**Urine metabolites in SPF-colonized versus germ-free 12-week-old mice**

Germ-free mice were colonized with a conventional specific-pathogen-free (SPF) microbiota by co-housing with an SPF mouse. Their urine was compared with that of mice kept germ-free. Both groups included females and males on the same autoclaved diet. Polar metabolites were measured by targeted HILIC LC-MS in negative mode.

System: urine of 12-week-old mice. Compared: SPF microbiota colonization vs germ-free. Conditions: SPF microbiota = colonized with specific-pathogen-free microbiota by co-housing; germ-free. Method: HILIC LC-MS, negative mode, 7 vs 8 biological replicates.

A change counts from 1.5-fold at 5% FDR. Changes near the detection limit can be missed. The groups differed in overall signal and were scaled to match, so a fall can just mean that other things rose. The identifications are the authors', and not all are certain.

Of 108 compounds compared, 1 was higher and 1 lower in “SPF microbiota” than in “germ-free”.

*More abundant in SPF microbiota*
molecule	fold_change	same_direction_in	q
Indoxyl sulfate	900×	7/7	5e-05

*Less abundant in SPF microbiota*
molecule	fold_change	same_direction_in	q
Cytidine	3.9×	7/7	0.04

The very large rise in indoxyl sulfate reflects bacterial conversion of tryptophan to indole, which the host liver then converts to indoxyl sulfate for the kidney to excrete. Cytidine falls. Urine dilution differs between animals, which adds noise to modest changes.